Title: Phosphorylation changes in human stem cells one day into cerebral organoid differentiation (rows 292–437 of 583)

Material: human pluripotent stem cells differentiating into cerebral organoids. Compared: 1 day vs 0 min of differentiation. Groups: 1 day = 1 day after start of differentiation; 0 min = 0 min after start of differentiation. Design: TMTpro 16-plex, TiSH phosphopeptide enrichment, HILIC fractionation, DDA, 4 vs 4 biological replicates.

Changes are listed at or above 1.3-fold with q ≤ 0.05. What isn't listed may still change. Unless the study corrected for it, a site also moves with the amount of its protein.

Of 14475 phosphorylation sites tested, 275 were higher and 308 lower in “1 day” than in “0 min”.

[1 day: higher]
Zinc finger protein 521 (ZNF521 S1104) [Q96K83]: 1.5x, 3/3 agree, q=0.03; Zinc finger protein 318 (ZNF318 S670) [Q5VUA4]: 1.5x, 4/4 agree, q=0.03; Transcription cofactor vestigial-like protein 4 (VGLL4 S262) [Q14135]: 1.5x, 4/4 agree, q=0.02; A-kinase anchor protein 12 (AKAP12 S371) [Q02952]: 1.5x, 4/4 agree, q=0.02; KH domain-containing, RNA-binding, signal transduction-associated protein 1 (KHDRBS1 S20) [Q07666]: 1.5x, 4/4 agree, q=0.009; Protein 4.1 (EPB41 T60) [P11171]: 1.4x, 4/4 agree, q=0.02; Vimentin (VIM S56) [P08670]: 1.4x, 4/4 agree, q=0.01; Heterogeneous nuclear ribonucleoprotein A1 (HNRNPA1 S199) [P09651]: 1.4x, 4/4 agree, q=0.01; Tyrosine-protein phosphatase non-receptor type 13 (PTPN13 S2032) [Q12923]: 1.4x, 4/4 agree, q=0.03; A-kinase anchor protein 13 (AKAP13 S1876) [Q12802]: 1.4x, 4/4 agree, q=0.02; LIM/homeobox protein Lhx5 (LHX5 S162) [Q9H2C1]: 1.4x, 3/3 agree, q=0.03; Rho guanine nucleotide exchange factor 12 (ARHGEF12 S608) [Q9NZN5]: 1.4x, 3/3 agree, q=0.05; Insulin receptor substrate 4 (IRS4 S1231) [O14654]: 1.4x, 4/4 agree, q=0.04; Plasma membrane calcium-transporting ATPase 1 (ATP2B1 T1165) [P20020]: 1.4x, 2/2 agree, q=0.04; Vimentin (VIM S430) [P08670]: 1.4x, 4/4 agree, q=0.03.
Ras association domain-containing protein 8 (RASSF8 S129) [Q8NHQ8]: 1.4x, 4/4 agree, q=0.03; Microtubule-associated protein 2 (MAP2 T1649) [P11137]: 1.4x, 4/4 agree, q=0.02; Neurabin-1 (PPP1R9A S840) [Q9ULJ8]: 1.4x, 4/4 agree, q=0.01; Chromosome-associated kinesin KIF4A (KIF4A S394) [O95239]: 1.4x, 4/4 agree, q=0.01; Microtubule-associated protein 1B (MAP1B S1016) [P46821]: 1.4x, 4/4 agree, q=0.02; Phosphatase and actin regulator 4 (PHACTR4 S176) [Q8IZ21]: 1.4x, 4/4 agree, q=0.03; Fidgetin (FIGN T400) [Q5HY92]: 1.4x, 3/3 agree, q=0.03; Microtubule-associated protein 2 (MAP2 S1324) [P11137]: 1.4x, 4/4 agree, q=0.02; Zinc finger protein 516 (ZNF516 S546) [Q92618]: 1.4x, 4/4 agree, q=0.03; Citron Rho-interacting kinase (CIT S1920) [O14578]: 1.4x, 3/3 agree, q=0.03; YY1-associated factor 2 (YAF2 S167) [Q8IY57]: 1.4x, 3/3 agree, q=0.03; Crk-like protein (CRKL Y207) [P46109]: 1.4x, 4/4 agree, q=0.009; Integrin alpha-4 (ITGA4 S1021) [P13612]: 1.4x, 3/3 agree, q=0.04; Ubiquitin carboxyl-terminal hydrolase (USP11 S648) [P51784]: 1.4x, 4/4 agree, q=0.02; B-cell CLL/lymphoma 9 protein (BCL9 T155) [O00512]: 1.4x, 4/4 agree, q=0.01.
Protein SCAF11 (SCAF11 S796) [Q99590]: 1.4x, 3/3 agree, q=0.03; Roundabout homolog 1 (ROBO1 S1055) [Q9Y6N7]: 1.4x, 4/4 agree, q=0.02; Nestin (NES S311) [P48681]: 1.4x, 3/3 agree, q=0.05; Putative RNA-binding protein 15B (RBM15B S81) [Q8NDT2]: 1.4x, 3/3 agree, q=0.04; Microtubule-associated protein 1A (MAP1A S1654) [P78559]: 1.4x, 4/4 agree, q=0.009; Zinc finger protein 219 (ZNF219 T106) [Q9P2Y4]: 1.4x, 4/4 agree, q=0.02; Sister chromatid cohesion protein PDS5 homolog B (PDS5B S1259) [Q9NTI5]: 1.4x, 4/4 agree, q=0.009; Suppressor of fused homolog (SUFU S346) [Q9UMX1]: 1.4x, 4/4 agree, q=0.02; CTD small phosphatase-like protein 2 (CTDSPL2 S33) [Q05D32]: 1.4x, 4/4 agree, q=0.01; Microtubule-associated protein 2 (MAP2 T1628) [P11137]: 1.4x, 4/4 agree, q=0.03; Protein HEG homolog 1 (HEG1 S1319) [Q9ULI3]: 1.4x, 3/3 agree, q=0.05; ARF GTPase-activating protein GIT1 (GIT1 S410) [Q9Y2X7]: 1.4x, 4/4 agree, q=0.01; Tyrosine-protein phosphatase non-receptor type 13 (PTPN13 S890) [Q12923]: 1.4x, 4/4 agree, q=0.02; Transducin-like enhancer protein 4 (TLE4 S292) [Q04727]: 1.4x, 4/4 agree, q=0.009; Adhesion G protein-coupled receptor L2 (ADGRL2 S1334) [O95490]: 1.4x, 4/4 agree, q=0.04.
Serine/threonine-protein kinase PAK 2 (PAK2 S152) [Q13177]: 1.4x, 3/3 agree, q=0.05; B-cell CLL/lymphoma 9 protein (BCL9 S917) [O00512]: 1.4x, 4/4 agree, q=0.009; Microtubule-associated protein 1B (MAP1B S541) [P46821]: 1.4x, 4/4 agree, q=0.01; A-kinase anchor protein 12 (AKAP12 S364) [Q02952]: 1.4x, 3/3 agree, q=0.03; Uncharacterized protein KIAA1671 (KIAA1671 S244) [Q9BY89]: 1.4x, 4/4 agree, q=0.03; Mitogen-activated protein kinase kinase kinase 7 (MAP3K7 S389) [O43318]: 1.4x, 4/4 agree, q=0.02; Zinc finger protein 516 (ZNF516 S16) [Q92618]: 1.4x, 4/4 agree, q=0.01; Tyrosine-protein phosphatase non-receptor type 13 (PTPN13 S911) [Q12923]: 1.4x, 4/4 agree, q=0.02; Histone-lysine N-methyltransferase NSD3 (NSD3 S585) [Q9BZ95]: 1.4x, 4/4 agree, q=0.03; Pumilio homolog 1 (PUM1 S709) [Q14671]: 1.4x, 4/4 agree, q=0.009; MAP7 domain-containing protein 2 (MAP7D2 S290) [Q96T17]: 1.4x, 4/4 agree, q=0.03; Neuronal migration protein doublecortin (DCX S287) [O43602]: 1.4x, 4/4 agree, q=0.02; LIM and calponin homology domains-containing protein 1 (LIMCH1 S973) [Q9UPQ0]: 1.4x, 4/4 agree, q=0.02; Trinucleotide repeat-containing gene 18 protein (TNRC18 S1359) [O15417]: 1.4x, 3/3 agree, q=0.05; Pleckstrin homology domain-containing family O member 1 (PLEKHO1 S227) [Q53GL0]: 1.4x, 4/4 agree, q=0.02.
Paralemmin-3 (PALM3 S124) [A6NDB9]: 1.4x, 4/4 agree, q=0.02; Nuclear receptor coactivator 3 (NCOA3 S551) [Q9Y6Q9]: 1.4x, 3/3 agree, q=0.03; Capping protein-inhibiting regulator of actin dynamics (CRACD S1042) [Q6ZU35]: 1.4x, 4/4 agree, q=0.01; Smad nuclear-interacting protein 1 (SNIP1 S128) [Q8TAD8]: 1.4x, 4/4 agree, q=0.04; Roundabout homolog 1 (ROBO1 S1492) [Q9Y6N7]: 1.4x, 4/4 agree, q=0.02; Mitogen-activated protein kinase kinase kinase kinase 5 (MAP4K5 S335) [Q9Y4K4]: 1.4x, 4/4 agree, q=0.02; KN motif and ankyrin repeat domain-containing protein 1 (KANK1 S1342) [Q14678]: 1.4x, 4/4 agree, q=0.02; Protein FAM53B (FAM53B S167) [Q14153]: 1.4x, 3/3 agree, q=0.04; Biorientation of chromosomes in cell division protein 1-like 1 (BOD1L1 S2973) [Q8NFC6]: 1.4x, 4/4 agree, q=0.02; Rho guanine nucleotide exchange factor 17 (ARHGEF17 S79) [Q96PE2]: 1.4x, 4/4 agree, q=0.03; RNA binding motif protein, X-linked-like-1 (RBMXL1 S88) [Q96E39]: 1.4x, 4/4 agree, q=0.02; Transmembrane and coiled-coil domain protein 3 (TMCC3 S216) [Q9ULS5]: 1.4x, 4/4 agree, q=0.04; Microtubule-associated protein 1B (MAP1B S1793) [P46821]: 1.4x, 4/4 agree, q=0.01.

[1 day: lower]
Na(+)/H(+) exchange regulatory cofactor NHE-RF1 (NHERF1 S291) [O14745]: 1.5x, 4/4 agree, q=0.02; Homeobox protein HMX2 (HMX2 S128) [A2RU54]: 1.5x, 3/3 agree, q=0.05; Synaptotagmin-7 (SYT7 T58) [O43581]: 1.5x, 4/4 agree, q=0.03; Serine/arginine repetitive matrix protein 1 (SRRM1 S207) [Q8IYB3]: 1.5x, 4/4 agree, q=0.04; Protein SDA1 homolog (SDAD1 S459) [Q9NVU7]: 1.5x, 4/4 agree, q=0.02; Rap1 GTPase-activating protein 2 (RAP1GAP2 S558) [Q684P5]: 1.5x, 4/4 agree, q=0.01; Uncharacterized protein C6orf132 (C6orf132 S436) [Q5T0Z8]: 1.5x, 2/2 agree, q=0.04; Alpha-endosulfine (ENSA S2) [O43768]: 1.5x, 4/4 agree, q=0.02; Na(+)/H(+) exchange regulatory cofactor NHE-RF1 (NHERF1 S294) [O14745]: 1.5x, 3/3 agree, q=0.02; Serine/threonine-protein kinase MRCK beta (CDC42BPB S481) [Q9Y5S2]: 1.5x, 4/4 agree, q=0.02; ATP-binding cassette sub-family D member 3 (ABCD3 S40) [P28288]: 1.5x, 4/4 agree, q=0.02; AP-3 complex subunit beta-2 (AP3B2 S272) [Q13367]: 1.5x, 4/4 agree, q=0.009; Ladinin-1 (LAD1 S356) [O00515]: 1.5x, 4/4 agree, q=0.03; Claudin-6 (CLDN6 S203) [P56747]: 1.4x, 4/4 agree, q=0.02; FYVE, RhoGEF and PH domain-containing protein 5 (FGD5 S703) [Q6ZNL6]: 1.4x, 4/4 agree, q=0.03; Serine/arginine-rich splicing factor 7 (SRSF7 S227) [Q16629]: 1.4x, 4/4 agree, q=0.009; Serine/arginine repetitive matrix protein 2 (SRRM2 S1727) [Q9UQ35]: 1.4x, 4/4 agree, q=0.02; Serine/arginine-rich splicing factor 4 (SRSF4 S404) [Q08170]: 1.4x, 3/3 agree, q=0.04; Leucine zipper putative tumor suppressor 1 (LZTS1 S209) [Q9Y250]: 1.4x, 4/4 agree, q=0.01.
Serine/arginine repetitive matrix protein 2 (SRRM2 T2092) [Q9UQ35]: 1.4x, 4/4 agree, q=0.02; Probable ATP-dependent RNA helicase DDX46 (DDX46 S104) [Q7L014]: 1.4x, 4/4 agree, q=0.04; Zinc finger CCCH domain-containing protein 14 (ZC3H14 S135) [Q6PJT7]: 1.4x, 3/3 agree, q=0.04; RNA polymerase-associated protein CTR9 homolog (CTR9 S1072) [Q6PD62]: 1.4x, 4/4 agree, q=0.04; Claudin-6 (CLDN6 T202) [P56747]: 1.4x, 4/4 agree, q=0.03; Glycogen [starch] synthase, muscle (GYS1 S727) [P13807]: 1.4x, 3/3 agree, q=0.05; Capping protein, Arp2/3 and myosin-I linker protein 2 (CARMIL2 S1120) [Q6F5E8]: 1.4x, 4/4 agree, q=0.03; Cyclin-L2 (CCNL2 S427) [Q96S94]: 1.4x, 4/4 agree, q=0.04; Ladinin-1 (LAD1 S123) [O00515]: 1.4x, 3/3 agree, q=0.03; Cingulin (CGN S294) [Q9P2M7]: 1.4x, 4/4 agree, q=0.01; Semaphorin-6A (SEMA6A T734) [Q9H2E6]: 1.4x, 4/4 agree, q=0.03; Transmembrane protein 106B (TMEM106B S33) [Q9NUM4]: 1.4x, 4/4 agree, q=0.02; Ladinin-1 (LAD1 S38) [O00515]: 1.4x, 4/4 agree, q=0.02; DnaJ homolog subfamily B member 14 (DNAJB14 S69) [Q8TBM8]: 1.4x, 3/3 agree, q=0.02; Ferritin heavy chain (FTH1 S179) [P02794]: 1.4x, 4/4 agree, q=0.03; Protein phosphatase 1H (PPM1H S221) [Q9ULR3]: 1.4x, 4/4 agree, q=0.01; Serine/arginine-rich splicing factor 7 (SRSF7 S223) [Q16629]: 1.4x, 4/4 agree, q=0.02; EF-hand domain-containing protein D2 (EFHD2 S11) [Q96C19]: 1.4x, 3/3 agree, q=0.04; Inactive tyrosine-protein kinase PRAG1 (PRAG1 S745) [Q86YV5]: 1.4x, 4/4 agree, q=0.02.
U3 small nucleolar RNA-associated protein 14 homolog A (UTP14A S453) [Q9BVJ6]: 1.4x, 4/4 agree, q=0.04; Protocadherin-7 (PCDH7 S701) [H0YAH0]: 1.4x, 4/4 agree, q=0.03; Protein phosphatase 1H (PPM1H T113) [Q9ULR3]: 1.4x, 4/4 agree, q=0.01; Semaphorin-6A (SEMA6A S694) [Q9H2E6]: 1.4x, 4/4 agree, q=0.03; Neuron navigator 2 (NAV2 S1098) [A0A0A0MTL4]: 1.4x, 4/4 agree, q=0.04; Protein Jumonji (JARID2 S455) [Q92833]: 1.4x, 4/4 agree, q=0.009; Serine/arginine-rich splicing factor 2 (SRSF2 T29) [Q01130]: 1.4x, 3/3 agree, q=0.04; Synapsin-3 (SYN3 S484) [O14994]: 1.4x, 4/4 agree, q=0.02; E1A-binding protein p400 (EP400 T2294) [Q96L91]: 1.4x, 4/4 agree, q=0.01; Serine/arginine repetitive matrix protein 1 (SRRM1 S797) [Q8IYB3]: 1.4x, 3/3 agree, q=0.05; Golgi membrane protein 1 (GOLM1 S187) [Q8NBJ4]: 1.4x, 4/4 agree, q=0.03; Forkhead box protein O1 (FOXO1 S470) [Q12778]: 1.4x, 4/4 agree, q=0.009; LIM domain only protein 7 (LMO7 S1510) [Q8WWI1]: 1.4x, 3/3 agree, q=0.03; Immortalization up-regulated protein (IMUP S29) [Q9GZP8]: 1.4x, 4/4 agree, q=0.03; Protein phosphatase 1J (PPM1J S76) [Q5JR12]: 1.4x, 3/3 agree, q=0.03; Ensconsin (MAP7 S317) [Q14244]: 1.4x, 4/4 agree, q=0.03; Shootin-1 (SHTN1 S384) [A0MZ66]: 1.4x, 4/4 agree, q=0.03; Serine/arginine repetitive matrix protein 1 (SRRM1 S209) [Q8IYB3]: 1.4x, 4/4 agree, q=0.05; Tyrosine-protein phosphatase non-receptor type 11 (PTPN11 Y542) [Q06124]: 1.4x, 3/3 agree, q=0.03.
Insulin receptor substrate 2 (IRS2 S973) [Q9Y4H2]: 1.4x, 4/4 agree, q=0.01; SH3 and PX domain-containing protein 2A (SH3PXD2A T658) [H0Y507]: 1.4x, 3/3 agree, q=0.03; Plastin-3 (PLS3 S540) [P13797]: 1.4x, 3/3 agree, q=0.04; Cytokine-like nuclear factor N-PAC (GLYR1 S149) [Q49A26]: 1.4x, 4/4 agree, q=0.02; Histone H2A type 3 (HIST3H2A S123) [A0A0U1RR32]: 1.4x, 4/4 agree, q=0.04; SPATS2-like protein (SPATS2L T498) [Q9NUQ6]: 1.4x, 4/4 agree, q=0.02; Vertnin (VRTN S303) [Q9H8Y1]: 1.4x, 4/4 agree, q=0.04; TRIO and F-actin-binding protein (TRIOBP S1347) [Q9H2D6]: 1.4x, 4/4 agree, q=0.04; C-Jun-amino-terminal kinase-interacting protein 4 (SPAG9 S815) [O60271]: 1.4x, 3/3 agree, q=0.04; CDK5 and ABL1 enzyme substrate 1 (CABLES1 S168) [Q8TDN4]: 1.4x, 3/3 agree, q=0.04; Beta/gamma crystallin domain-containing protein 1 (CRYBG1 S257) [Q9Y4K1]: 1.4x, 4/4 agree, q=0.05; Serine/arginine repetitive matrix protein 2 (SRRM2 S1796) [Q9UQ35]: 1.4x, 4/4 agree, q=0.04; Thyroid hormone receptor-associated protein 3 (THRAP3 S211) [Q9Y2W1]: 1.4x, 4/4 agree, q=0.05; Serine/arginine-rich splicing factor 7 (SRSF7 S194) [Q16629]: 1.4x, 4/4 agree, q=0.03; LIM domain only protein 7 (LMO7 S1129) [Q8WWI1]: 1.4x, 4/4 agree, q=0.02; 7-dehydrocholesterol reductase (DHCR7 S14) [Q9UBM7]: 1.4x, 4/4 agree, q=0.04.